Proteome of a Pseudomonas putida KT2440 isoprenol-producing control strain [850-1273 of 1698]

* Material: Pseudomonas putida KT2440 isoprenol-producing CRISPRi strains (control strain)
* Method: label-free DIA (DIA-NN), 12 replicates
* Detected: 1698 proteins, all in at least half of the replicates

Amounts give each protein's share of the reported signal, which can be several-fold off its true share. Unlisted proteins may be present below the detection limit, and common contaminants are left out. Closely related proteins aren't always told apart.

* xdhB, Xanthine dehydrogenase, XdhB subunit: 110 ppm
* PP_3620, Cofactor of beta-methylthiolation of ribosomal protein S12: 110 ppm
* copB, Copper resistance protein B: 110 ppm
* PP_1877, GAF domain protein: 110 ppm
* PP_1910, Large ribosomal RNA subunit accumulation protein YceD: 110 ppm
* nrdB, Ribonucleoside-diphosphate reductase subunit beta: 110 ppm
* PP_4488, DUF2790 domain-containing protein: 110 ppm
* PP_1232, Putative beta-barrel assembly-enhancing protease: 110 ppm
* PP_1666, DUF2066 domain-containing protein: 110 ppm
* PP_5153, Fumarylacetoacetate hydrolase family protein: 110 ppm
* PP_0759, Peptidase M48 domain-containing protein: 110 ppm
* PP_1373, Low-affinity inorganic phosphate transporter: 110 ppm
* gatC, Aspartyl/glutamyl-tRNA(Asn/Gln) amidotransferase subunit C: 110 ppm
* moaB-1, Molybdenum cofactor biosynthesis protein B: 110 ppm
* lptC, Lipopolysaccharide export system protein LptC: 110 ppm
* thrB, Homoserine kinase: 110 ppm
* PP_1423, tRNA-modifying protein YgfZ: 110 ppm
* PP_4766, ATP-dependent RNA helicase, DEAD box family: 110 ppm
* PP_2370, DUF934 domain-containing protein: 110 ppm
* PP_0168, Surface adhesion protein, putative: 110 ppm
* PP_0693, Chromosome partitioning protein ParA: 110 ppm
* PP_1488, Methyl-accepting chemotaxis transducer: 110 ppm
* dbpA, ATP-dependent RNA helicase DbpA: 110 ppm
* PP_2355, Response regulator: 110 ppm
* nuoE, NADH dehydrogenase I, E subunit: 110 ppm
* mupP, N-acetylmuramic acid 6-phosphate phosphatase: 110 ppm
* PP_4937, Toluene tolerance protein: 100 ppm
* PP_4620, Fumarylacetoacetase: 100 ppm
* PP_5231, Hydrolase, haloacid dehalogenase-like family: 100 ppm
* lpxA, Acyl-[acyl-carrier-protein]--UDP-N-acetylglucosamine O-acyltransferase: 100 ppm
* PP_5165, Lipoprotein, putative: 100 ppm
* PP_0956, Phosphatase, YrbI family: 100 ppm
* bkdB, 2-oxoisovalerate dehydrogenase, lipoamide acyltransferase component: 100 ppm
* cheY, Chemotaxis protein CheY: 100 ppm
* PP_2663, GfdT protein: 100 ppm
* PP_1134, FAD-dependent protein C-terminal domain-containing protein: 100 ppm
* apaG, Protein ApaG: 100 ppm
* PP_1616, D-isomer specific 2-hydroxyacid dehydrogenase family protein: 100 ppm
* PP_1998, Cell division protein: 100 ppm
* ptxS, HTH-type transcriptional regulator PtxS: 100 ppm
* PP_0658, Homocysteine S-methyltransferase family protein: 100 ppm
* nadB, L-aspartate oxidase: 100 ppm
* rhdA-2, Sulfurtransferase: 100 ppm
* PP_5319, Lipoprotein: 100 ppm
* parE, DNA topoisomerase 4 subunit B: 100 ppm
* smpB, SsrA-binding protein: 100 ppm
* PP_4448, Helicase HerA central domain-containing protein: 100 ppm
* PP_5235, Ubiquinone biosynthesis accessory factor UbiK: 100 ppm
* ureE, Urease accessory protein UreE: 100 ppm
* vacJ, VacJ lipoprotein: 100 ppm
* trmJ, tRNA (cytidine/uridine-2'-O-)-methyltransferase TrmJ: 99 ppm
* PP_5378, Cytochrome c family protein: 99 ppm
* PP_0852, Transcriptional regulator, Cro/CI family: 99 ppm
* psd, Phosphatidylserine decarboxylase proenzyme: 98 ppm
* PP_1066, Sigma-54 dependent response regulator: 98 ppm
* PP_3248, Dyp-type peroxidase family protein: 98 ppm
* PP_4760, Alcohol dehydrogenase, zinc-containing: 98 ppm
* PP_1832, 1,2-dihydroxy-3-keto-5-methylthiopentene dioxygenase: 98 ppm
* PP_2182, ProQ/FinO domain-containing protein: 97 ppm
* PP_4515, Transcriptional regulator, MarR family: 96 ppm
* PP_5112, Zinc protease, putative: 96 ppm
* lipA, Lipoyl synthase: 96 ppm
* PP_2792, DUF6285 domain-containing protein: 96 ppm
* prfA, Peptide chain release factor 1: 95 ppm
* PP_1741, Glycine betaine-binding protein, putative: 95 ppm
* PP_3134, Conserved domain protein: 95 ppm
* PP_0167, Toxin secretion ATP-binding protein: 94 ppm
* PP_5392, Beta-propeller fold lactonase family protein: 94 ppm
* PP_1014, Aldose-ketose isomerase: 94 ppm
* PP_0052, Metallo-beta-lactamase family protein: 93 ppm
* PP_1720, Alcohol dehydrogenase, zinc-containing: 93 ppm
* PP_4277, Transcriptional regulator, GntR family: 93 ppm
* pilJ, Type IV pili methyl-accepting chemotaxis transducer PilJ: 93 ppm
* hexR, HTH-type transcriptional regulator HexR: 92 ppm
* cpoB, Cell division coordinator CpoB: 92 ppm
* flhF, Flagellar biosynthetic protein FlhF: 92 ppm
* PP_2488, Succinic-semialdehyde dehydrogenase, putative: 92 ppm
* nadC, Nicotinate-nucleotide pyrophosphorylase: 92 ppm
* PP_1866, Phospho-2-dehydro-3-deoxyheptonate aldolase, class II: 91 ppm
* glnD, Bifunctional uridylyltransferase/uridylyl-removing enzyme: 91 ppm
* gmhA, Phosphoheptose isomerase: 91 ppm
* PP_0181, TIGR02647 family protein: 91 ppm
* PP_4911, ABC-type transport auxiliary lipoprotein component domain-containing protein: 90 ppm
* PP_3382, Gluconate dehydrogenase cytochrome c subunit, putative: 90 ppm
* algZ, Alginate biosynthesis transcriptional activator: 90 ppm
* PP_1872, Aminotransferase, class I: 89 ppm
* PP_0799, Porin, putative: 89 ppm
* PP_1510, Carboxyvinyl-carboxyphosphonate phosphorylmutase, putative: 89 ppm
* PP_0501, NAD-dependent epimerase/dehydratase family protein: 89 ppm
* PP_0957, Arabinose 5-phosphate isomerase: 89 ppm
* fleN, Site-determining protein: 89 ppm
* PP_2664, Sensory box histidine kinase/response regulator: 89 ppm
* cyaY, Iron-sulfur cluster assembly protein CyaY: 88 ppm
* mmsA-1, Methylmalonate-semialdehyde dehydrogenase: 88 ppm
* PP_3827, Nitronate monooxygenase: 87 ppm
* nudE, ADP compound hydrolase: 87 ppm
* PP_3576, Transmembrane sensor, putative: 87 ppm
* metN1, Methionine import ATP-binding protein MetN 1: 87 ppm
* PP_2059, UPF0337 protein PP_2059: 86 ppm
* ssb, Single-stranded DNA-binding protein: 86 ppm
* PP_5365, Cyclopropane-fatty-acyl-phospholipid synthase, putative: 86 ppm
* ubiG, Ubiquinone biosynthesis O-methyltransferase: 86 ppm
* aspA, Aspartate ammonia-lyase: 86 ppm
* PP_5229, DUF484 family protein: 85 ppm
* kdsA2, 2-dehydro-3-deoxyphosphooctonate aldolase 2: 85 ppm
* PP_1901, UPF0434 protein PP_1901: 85 ppm
* PP_1347, Glutathione S-transferase family protein: 85 ppm
* metY, O-acetylhomoserine sulfhydrylase: 85 ppm
* secF, Protein-export membrane protein SecF: 84 ppm
* PP_0544, Ethanolamine transporter: 84 ppm
* cysA, Sulfate/thiosulfate import ATP-binding protein CysA: 84 ppm
* fliM, Flagellar motor switch protein FliM: 83 ppm
* PP_5353, Tim44-like domain-containing protein: 83 ppm
* PP_0982, Lipopolysaccharide export system permease protein LptF: 83 ppm
* PP_3547, Oxidoreductase, short chain dehydrogenase/reductase family: 83 ppm
* hpd, 4-hydroxyphenylpyruvate dioxygenase: 83 ppm
* PP_3754, Beta-ketothiolase: 83 ppm
* queA, S-adenosylmethionine:tRNA ribosyltransferase-isomerase: 83 ppm
* gcvH1, Glycine cleavage system H protein 1: 83 ppm
* PP_1987, Methlytransferase, UbiE/COQ5 family: 82 ppm
* PP_0002, Uncharacterized protein PP_0002: 82 ppm
* PP_4910, Histidine kinase: 82 ppm
* PP_0998, DUF5064 domain-containing protein: 82 ppm
* PP_4293, Nucleoside-specific outer membrane channel protein Tsx: 82 ppm
* PP_0581, 3-oxoacyl-(Acyl-carrier-protein) reductase: 82 ppm
* PP_3909, Uncharacterized protein: 82 ppm
* PP_2166, Anti-anti-sigma factor: 81 ppm
* thyA, Thymidylate synthase: 81 ppm
* PP_0382, Carbon-nitrogen hydrolase family protein: 81 ppm
* PP_4287, 2-oxo-4-hydroxy-4-carboxy-5-ureidoimidazoline decarboxylase: 81 ppm
* metR-1, Transcriptional activator MetR: 81 ppm
* PP_1992, Semialdehyde dehydrogenase family protein: 81 ppm
* PP_0949, Nucleotide-binding protein PP_0949: 80 ppm
* PP_5309, Transcriptional regulator, LysR family: 80 ppm
* PP_4476, Topoisomerase II: 80 ppm
* fruK, Phosphofructokinase: 80 ppm
* PP_0939, Carbon-nitrogen hydrolase family protein: 80 ppm
* pqqE, PqqA peptide cyclase: 80 ppm
* cysP, Sulfate ABC transporter, periplasmic sulfate-binding protein: 80 ppm
* apeB, Probable M18 family aminopeptidase 2: 79 ppm
* recN, DNA repair protein RecN: 79 ppm
* PP_0657, Amino acid ABC transporter, periplasmic amino acid-binding protein, putative: 79 ppm
* PP_2550, Probable transcriptional regulatory protein PP_2550: 79 ppm
* PP_4657, Metallopeptidase, zinc binding: 79 ppm
* omlA, Outer membrane protein assembly factor BamE: 79 ppm
* PP_1893, Acyl-CoA dehydrogenase, putative: 79 ppm
* PP_0228, Serine acetyltransferase: 78 ppm
* oprI, Outer membrane lipoprotein OprI: 78 ppm
* PP_4199, Lipoprotein, putative: 78 ppm
* dapE, Succinyl-diaminopimelate desuccinylase: 78 ppm
* rph, Ribonuclease PH: 78 ppm
* mreC, Rod shape determining protein MreC: 77 ppm
* PP_1087, Outer membrane protein, OmpA family: 76 ppm
* PP_0126, Cytochrome c4: 75 ppm
* PP_1816, Alcohol dehydrogenase, zinc-containing: 75 ppm
* PP_0196, ABC transporter, ATP-binding protein, putative: 75 ppm
* tsaD, tRNA N6-adenosine threonylcarbamoyltransferase: 75 ppm
* PP_1056, Iron-chelator utilization protein, putative: 75 ppm
* PP_4286, Polysaccharide deacetylase family protein: 75 ppm
* braG, Branched-chain amino acid ABC transporter, ATP-binding protein: 74 ppm
* PP_5232, Transcriptional regulator SutA RNAP-binding domain-containing protein: 74 ppm
* ppc, Phosphoenolpyruvate carboxylase: 74 ppm
* PP_2006, Protein OrfX2/OrfX3/P47 domain-containing protein: 73 ppm
* rmd, Oxidoreductase Rmd: 73 ppm
* PP_5201, UPF0149 protein PP_5201: 73 ppm
* PP_5324, Response regulator: 73 ppm
* rimP, Ribosome maturation factor RimP: 73 ppm
* ccoP-1, Cbb3-type cytochrome c oxidase subunit: 73 ppm
* PP_3157, Inositol monophosphatase family protein: 73 ppm
* amgK, N-acetylmuramate/N-acetylglucosamine kinase: 73 ppm
* trmB, tRNA (guanine-N(7)-)-methyltransferase: 73 ppm
* darP, Dual-action ribosomal maturation protein DarP: 73 ppm
* fadAx, 3-ketoacyl-CoA thiolase: 72 ppm
* PP_3680, OLD protein-like TOPRIM domain-containing protein: 72 ppm
* PP_5354, Cell wall assembly protein: 72 ppm
* osmC, Osmotically inducible protein OsmC: 72 ppm
* metW, Methionine biosynthesis protein: 72 ppm
* PP_3649, Transcriptional regulator, GntR family: 72 ppm
* ribA, GTP cyclohydrolase-2: 72 ppm
* PP_4200, Solute-binding protein family 3/N-terminal domain-containing protein: 72 ppm
* pyrF, Orotidine 5'-phosphate decarboxylase: 71 ppm
* PP_4583, Peptidase, putative: 71 ppm
* PP_4707, OsmY-related protein: 71 ppm
* ppiA, Peptidyl-prolyl cis-trans isomerase: 71 ppm
* PP_1503, DUF4398 domain-containing protein: 71 ppm
* sbcC, Exonuclease SbcC: 71 ppm
* prmA, Ribosomal protein L11 methyltransferase: 71 ppm
* dapF, Diaminopimelate epimerase: 71 ppm
* aapQ, General amino acid ABC transporter, permease protein: 70 ppm
* PP_1895, ABC transporter, ATP-binding protein: 70 ppm
* PP_0777, Glutathione peroxidase: 70 ppm
* aroE-1, Shikimate dehydrogenase (NADP(+)): 70 ppm
* argA, Amino-acid acetyltransferase: 70 ppm
* PP_4563, S1 motif domain-containing protein: 69 ppm
* aroE-2, Shikimate dehydrogenase (NADP(+)): 69 ppm
* pet18, Aminopyrimidine aminohydrolase: 69 ppm
* PP_4846, Phosphinothricin N-acetyltransferase, putative: 68 ppm
* oprG, Outer membrane protein OprG: 68 ppm
* PP_4738, Uncharacterized protein: 68 ppm
* PP_2081, Putative phosphoenolpyruvate synthase regulatory protein: 67 ppm
* PP_2138, DUF1653 domain-containing protein: 67 ppm
* PP_4319, Lipoprotein: 67 ppm
* PP_0550, NAD(P)-binding domain-containing protein: 67 ppm
* orn, Oligoribonuclease: 67 ppm
* PP_1779, Lipopolysaccharide ABC export system, ATP-binding protein: 67 ppm
* PP_3742, Glutathione S-transferase family protein: 66 ppm
* gad, Guanine aminohydrolase: 66 ppm
* rnt, Ribonuclease T: 66 ppm
* flgG, Flagellar basal-body rod protein FlgG: 66 ppm
* bioA, Adenosylmethionine-8-amino-7-oxononanoate aminotransferase: 65 ppm
* pth, Peptidyl-tRNA hydrolase: 65 ppm
* csdA, Probable cysteine desulfurase: 65 ppm
* opgH, Glucans biosynthesis glucosyltransferase H: 65 ppm
* mpl, UDP-N-acetylmuramate:L-alanyl-gamma-D-glutamyl-meso-diaminopimelate ligase: 65 ppm
* PP_2462, Lipoprotein: 65 ppm
* PP_0768, Response regulator/TPR domain protein: 65 ppm
* tesB, Acyl-CoA thioesterase II: 65 ppm
* PP_5039, DUF924 domain-containing protein: 64 ppm
* apt, Adenine phosphoribosyltransferase: 64 ppm
* PP_5120, Aldehyde dehydrogenase: 64 ppm
* metXS, Homoserine O-succinyltransferase: 63 ppm
* PP_0122, DUF2782 domain-containing protein: 63 ppm
* PP_1499, Flavohemoglobin expression-modulating QEGLA motif protein: 63 ppm
* algT, RNA polymerase sigma factor: 63 ppm
* allA, Ureidoglycolate lyase: 62 ppm
* sspB, Stringent starvation protein B: 62 ppm
* greB, Transcription elongation factor GreB: 62 ppm
* PP_0139, Lipoprotein, putative: 62 ppm
* PP_4453, Opine ABC transporter, ATP-binding protein, putative: 61 ppm
* aruF, Arginine N-succinyltransferase: 61 ppm
* PP_0599, PqiB family protein: 61 ppm
* csrA, Translational regulator CsrA: 61 ppm
* PP_2932, Amidase family protein: 61 ppm
* PP_1359, Membrane protein FxsA: 61 ppm
* PP_2129, MOSC domain-containing protein: 61 ppm
* mgtE, Magnesium transporter MgtE: 60 ppm
* bioD, ATP-dependent dethiobiotin synthetase BioD: 60 ppm
* PP_3761, Sensor histidine kinase/response regulator: 60 ppm
* waaG, Lipopolysaccharide core biosynthesis protein WaaG: 60 ppm
* rsgA, Small ribosomal subunit biogenesis GTPase RsgA: 60 ppm
* PP_2238, Peptidase, M24 family protein: 60 ppm
* PP_1302, GTP cyclohydrolase 1 type 2 homolog: 60 ppm
* PP_4919, MutT/nudix family protein: 59 ppm
* PP_5127, Ribosomal RNA large subunit methyltransferase I: 58 ppm
* PP_1358, Heme iron utilization protein: 58 ppm
* astB, N-succinylarginine dihydrolase: 58 ppm
* PP_0111, Sco1/SenC family protein: 58 ppm
* murG, UDP-N-acetylglucosamine--N-acetylmuramyl-(pentapeptide) pyrophosphoryl-undecaprenol N-acetylglucosamine transferase: 58 ppm
* minE, Cell division topological specificity factor: 58 ppm
* ureC, Urease subunit alpha: 57 ppm
* PP_0512, Lipoprotein: 57 ppm
* PP_1162, Glutathione S-transferase family protein: 57 ppm
* astE, Succinylglutamate desuccinylase: 57 ppm
* PP_4904, Motility protein, MotB family: 57 ppm
* PP_1494, Response regulator/GGDEF domain protein: 57 ppm
* PP_0333, Retropepsin-like aspartic endopeptidase domain-containing protein: 56 ppm
* PP_4562, Uncharacterized protein: 56 ppm
* PP_2449, SPOR domain-containing protein: 56 ppm
* nhaA2, Na(+)/H(+) antiporter NhaA 2: 56 ppm
* bglX, Periplasmic beta-glucosidase: 56 ppm
* PP_3834, non-specific serine/threonine protein kinase: 56 ppm
* PP_0790, Inner membrane protein AmpE: 55 ppm
* ribF, Riboflavin biosynthesis protein: 55 ppm
* PP_0202, CBS domain protein: 55 ppm
* PP_1017, Sugar ABC transporter, permease protein: 55 ppm
* ndh, NADH dehydrogenase: 55 ppm
* panC, Pantothenate synthetase: 55 ppm
* PP_1070, Amino acid ABC transporter, permease protein: 55 ppm
* PP_1146, Lipoprotein: 54 ppm
* PP_3825, DUF1883 domain-containing protein: 54 ppm
* PP_2794, Oxidoreductase, short chain dehydrogenase/reductase family: 54 ppm
* PP_2387, SGNH/GDSL hydrolase family protein: 54 ppm
* fabD, Malonyl CoA-acyl carrier protein transacylase: 54 ppm
* astD, N-succinylglutamate 5-semialdehyde dehydrogenase: 54 ppm
* hisE, Phosphoribosyl-ATP pyrophosphatase: 54 ppm
* PP_1190, DUF1456 family protein: 53 ppm
* pdxH, Pyridoxine/pyridoxamine 5'-phosphate oxidase: 53 ppm
* PP_4310, Hydantoin racemase, putative: 53 ppm
* rmlC, dTDP-4-dehydrorhamnose 3,5-epimerase: 53 ppm
* PP_0925, Acyl-CoA dehydrogenase: 53 ppm
* PP_1057, Transcriptional regulator, PadR family: 53 ppm
* hsdM, Type I restriction-modification system, M subunit: 52 ppm
* PP_2292, Uncharacterized protein: 52 ppm
* ttcA, tRNA-cytidine(32) 2-sulfurtransferase: 52 ppm
* PP_1971, DUF1285 domain-containing protein: 52 ppm
* PP_1842, Glutamine amidotransferase, class I: 52 ppm
* PP_2476, Alcohol dehydrogenase, zinc-containing: 52 ppm
* aer-1, Aerotaxis receptor Aer-1: 52 ppm
* mscL, Large-conductance mechanosensitive channel: 52 ppm
* nadK, NAD kinase: 52 ppm
* PP_1209, Cold-shock domain family protein: 52 ppm
* PP_2053, DUF3144 domain-containing protein: 52 ppm
* PP_2308, Acyl-CoA thioesterase II, putative: 52 ppm
* PP_3706, ATP-grasp fold RimK-type domain-containing protein: 51 ppm
* fdxA, Ferredoxin 1: 51 ppm
* selB, Selenocysteine-specific translation elongation factor: 51 ppm
* aer-2, Aerotaxis receptor Aer-2: 51 ppm
* gcvT, Aminomethyltransferase: 51 ppm
* PP_1389, Oxaloacetate decarboxylase: 51 ppm
* nuoA, NADH-quinone oxidoreductase subunit A: 50 ppm
* gloB, Hydroxyacylglutathione hydrolase: 50 ppm
* PP_2220, C4-type zinc finger protein, DksA/TraR family: 50 ppm
* dut, Deoxyuridine 5'-triphosphate nucleotidohydrolase: 50 ppm
* PP_4539, Transcriptional regulator, LysR family: 50 ppm
* PP_0183, Glutathione S-transferase family protein: 50 ppm
* fumC, Fumarate hydratase class II: 50 ppm
* rsmA, Ribosomal RNA small subunit methyltransferase A: 50 ppm
* PP_5341, ABC transporter, periplasmic polyamine-binding protein, putative: 50 ppm
* PP_1486, Polyamine ABC transporter, periplasmic polyamine-binding protein: 49 ppm
* PP_5090, Cell division protein: 49 ppm
* trxC, Thioredoxin 2: 49 ppm
* argC2, N-acetyl-gamma-glutamyl-phosphate reductase 2: 49 ppm
* epd, D-erythrose-4-phosphate dehydrogenase: 49 ppm
* PP_0914, GGDEF domain protein: 49 ppm
* thiI, tRNA sulfurtransferase: 49 ppm
* PP_1184, Dienelactone hydrolase family protein: 49 ppm
* PP_3950, Methyl-accepting chemotaxis transducer: 49 ppm
* PP_1662, Uncharacterized protein: 49 ppm
* PP_1548, Co-chaperone DjlA N-terminal domain-containing protein: 48 ppm
* fusB, Elongation factor G 2: 48 ppm
* PP_3107, DUF1795 domain-containing protein: 48 ppm
* mrcB, Penicillin-binding protein 1B: 47 ppm
* PP_0886, DUF541 domain-containing protein: 47 ppm
* PP_0500, dTDP-4-rhamnose reductase-related protein: 47 ppm
* PP_0283, Amino acid ABC transporter, ATP-binding protein: 47 ppm
* PP_1026, Peptidase, M23/M37 family: 47 ppm
* PP_0285, Probable Fe(2+)-trafficking protein: 46 ppm
* ccoO-2, Cytochrome c oxidase, cbb3-type, subunit II: 46 ppm
* PP_1262, Transcriptional regulator, LysR family: 46 ppm
* PP_2356, Phytochrome family protein, putative: 46 ppm
* prpD, 2-methylcitrate dehydratase: 45 ppm
* PP_3135, Glycosyl transferase, putative: 45 ppm
* iscA, Iron-binding protein IscA: 45 ppm
* PP_5147, Hydrolase, haloacid dehalogenase-like family: 45 ppm
* ribE-1, Riboflavin synthase, alpha subunit: 45 ppm
* ttg2E, Toluene-tolerance protein: 45 ppm
* PP_5099, DUF4426 domain-containing protein: 45 ppm
* thiE, Thiamine-phosphate synthase: 45 ppm
* coaE, Dephospho-CoA kinase: 45 ppm
* nuoH, NADH-quinone oxidoreductase subunit H: 45 ppm
* PP_4983, Flavin-containing monamine oxidase family protein: 44 ppm
* dnaX, DNA polymerase III, gamma and tau subunits: 44 ppm
* rnd, Ribonuclease D: 44 ppm
* sspA, Stringent starvation protein A: 44 ppm
* PP_3404, AB hydrolase-1 domain-containing protein: 44 ppm
* PP_1980, Acyl-CoA thioesterase: 44 ppm
* PP_5113, Predicted Zn-dependent peptidases: 44 ppm
* PP_3957, Choline/carnitine/betaine transporter family protein: 43 ppm
* PP_1721, Hydrolase, haloacid dehalogenase-like family: 43 ppm
* ispA, Geranyltranstransferase: 43 ppm
* PP_4364, Anti-sigma F factor antagonist, putative: 43 ppm
* panB, 3-methyl-2-oxobutanoate hydroxymethyltransferase: 43 ppm
* PP_2666, Rhodanese domain-containing protein: 43 ppm
* PP_1874, Glutathione peroxidase: 43 ppm
* PP_1214, Probable transcriptional regulatory protein PP_1214: 43 ppm
* hupA, DNA-binding protein HU-alpha: 43 ppm
* PP_4521, Aerotaxis receptor, putative: 42 ppm
* PP_4950, Metalloprotease TldD/E C-terminal domain-containing protein: 42 ppm
* PP_3806, Hydrolase, isochorismatase family: 42 ppm
* ureB, Urease subunit beta: 42 ppm
* PP_1400, Dicarboxylate MFS transporter: 42 ppm
* PP_5332, Putative glucose-6-phosphate 1-epimerase: 42 ppm
* xseB, Exodeoxyribonuclease 7 small subunit: 42 ppm
* ftsE, Cell division ABC transporter, ATP-binding protein FtsE: 41 ppm
* lnt, Apolipoprotein N-acyltransferase: 41 ppm
* nlpD, Lipoprotein NlpD: 41 ppm
* PP_1794, DUF4214 domain-containing protein: 41 ppm
* PP_4987, Chemotaxis protein, putative: 41 ppm
* PP_0749, Uncharacterized protein: 41 ppm
* PP_4260, FixH family protein: 41 ppm
* PP_4940, Glycosyltransferase: 40 ppm
* PP_3762, Response regulator: 40 ppm
* PP_2969, Repressor of copper utilisation proteins: 40 ppm
* PP_3406, Acetyltransferase, GNAT family: 40 ppm
* PP_2294, Uncharacterized protein: 40 ppm
* lpxD, UDP-3-O-acylglucosamine N-acyltransferase: 40 ppm
* rimM, Ribosome maturation factor RimM: 40 ppm
* fruA, Phosphotransferase system, fructose-specific IIBC component: 40 ppm
* pdxB, Erythronate-4-phosphate dehydrogenase: 39 ppm
* aroK, Shikimate kinase: 39 ppm
* PP_2930, L-serine dehydratase, putative: 39 ppm
* PP_3995, Sulfurtransferase complex subunit TusB: 39 ppm
* PP_2164, PilZ domain-containing protein: 39 ppm
* motA, Flagellar motor protein MotA: 39 ppm
* PP_1348, MutT/nudix family protein/thiamine-phosphate pyrophosphorylase, putative: 39 ppm
* ybeY, Endoribonuclease YbeY: 39 ppm
* gmk, Guanylate kinase: 39 ppm
* mnmE, tRNA modification GTPase MnmE: 39 ppm
* PP_0490, Formate dehydrogenase, iron-sulfur subunit: 39 ppm
* pdxA, 4-hydroxythreonine-4-phosphate dehydrogenase: 39 ppm
* PP_1481, Betaine aldehyde dehydrogenase, putative: 39 ppm
* PP_5350, Transcriptional regulator, RpiR family: 39 ppm
* mltB, Membrane-bound lytic murein transglycosylase B: 39 ppm
* wrbA, NAD(P)H dehydrogenase (quinone): 39 ppm
* argE, Acetylornithine deacetylase: 38 ppm
* PP_0596, Beta-alanine--pyruvate transaminase: 38 ppm
* PP_1898, MotA/TolQ/ExbB proton channel family protein: 38 ppm
* PP_0735, Molybdopterin biosynthesis MoeB protein, putative: 38 ppm
* PP_5012, Ubiquinone biosynthesis accessory factor UbiJ: 38 ppm
* PP_5023, Amino acid ABC transporter, permease protein: 38 ppm
* PP_4316, D-isomer specific 2-hydroxyacid dehydrogenase family protein: 37 ppm
* petB, Cytochrome b: 37 ppm
* csuC, Type 1 pili usher pathway chaperone CsuC: 37 ppm
* PP_0742, Renalase: 37 ppm
* PP_4295, Transcriptional regulator, TetR family: 37 ppm
* ccoN-2, Cytochrome c oxidase, cbb3-type, subunit I: 37 ppm
* PP_0335, Glutathione S-transferase family protein: 37 ppm
* PP_2950, Nuclear transport factor 2 family protein: 37 ppm
* PP_2052, Hydrolase, haloacid dehalogenase-like family: 37 ppm
* lolE, Lipoprotein releasing system, permease protein: 37 ppm
* PP_4905, Motility protein, MotA family: 36 ppm
* PP_0091, Lipoprotein, putative: 36 ppm
* lrp, Leucine-responsive regulatory protein: 36 ppm
* PP_2277, Uncharacterized protein: 36 ppm
* dnaE, DNA-directed DNA polymerase: 36 ppm
* PP_2656, Phosphate-binding protein PstS: 36 ppm
* PP_3106, Uncharacterized protein: 36 ppm
* PP_3126, Polysaccharide export protein, putative: 36 ppm
* PP_0085, DUF883 domain-containing protein: 36 ppm
* PP_4939, Glycosyltransferase family 2 protein: 35 ppm
* trkA, Potassium uptake protein TrkA: 35 ppm
* PP_0772, Metallo-beta-lactamase family protein: 35 ppm
* PP_0154, Acetyl-CoA hydrolase/transferase family protein: 35 ppm
* PP_2668, ABC efflux transporter, ATP-binding protein: 35 ppm